Ift43 (Intraflagellar transport protein 43 homolog), Mus musculus [Q9DA69]

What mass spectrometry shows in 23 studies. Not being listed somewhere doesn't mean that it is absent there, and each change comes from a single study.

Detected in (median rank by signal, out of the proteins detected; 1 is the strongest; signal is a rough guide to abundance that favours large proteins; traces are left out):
  round spermatids: #1700 of 6100 (2 studies, 1500 to 2000)
  testis: #2300 of 5900 (5 studies, 1500 to 5300)
  astrocytes: #2800 of 6800 (2 studies, 2700 to 3000)
  retina: #3500 of 7700 (1 study)
  podocytes: #4400 of 7400 (1 study)
  spinal cord stem cell cultures: #5000 of 7700 (1 study)
  pancreatic cancer cells: #4900 of 7100 (1 study)
  embryonic stem cells: #5000 of 7200 (1 study)
  B16-F10 cells: #5000 of 7400 (1 study)
  fibroblasts: #5500 of 7900 (1 study)
  kidney: #7200 of 11000 (1 study)

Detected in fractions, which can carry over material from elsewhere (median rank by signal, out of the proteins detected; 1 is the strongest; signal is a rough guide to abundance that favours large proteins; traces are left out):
  sciatic nerve, myelin: #200 of 1000 (1 study)

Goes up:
  sorted male germ cells from mouse testis | early pachytene vs zygotene spermatocytes | 4.2× (n=3)

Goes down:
  testes of adult mice | Mov10l1 conditional knockout vs littermate control | 1.6× (n=5)
  testis of six-week-old male C57 mice | NHWD870 (4 mg/kg, 3 weeks) vs untreated | 1.3× (n=3)

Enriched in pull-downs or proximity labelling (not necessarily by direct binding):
  biotin-phenol proximity-labeled streptavidin pull-downs from AAV-infected primary mouse cortical neurons | APEX2-CDK3 proximity labeling vs control AAV | quantified only in APEX2-CDK3 (n=3)
  immunoprecipitates from E11.5 mouse embryos | IFT140 pull-down vs GFP control pull-down, in wild-type embryos | quantified only in WT IFT140 IP (n=6)
  streptavidin pull-downs from biotin-labelled mouse IMCD3 cells | cilia-targeted BioID2 vs BioID2 alone, both wild type | 5.6× (n=6, technical repeats)

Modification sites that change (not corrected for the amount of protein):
  S14 phosphorylation (Q9DA69): isolated pancreatic islets of mice | norepinephrine (30 min) vs untreated | 1.5× lower (n=3)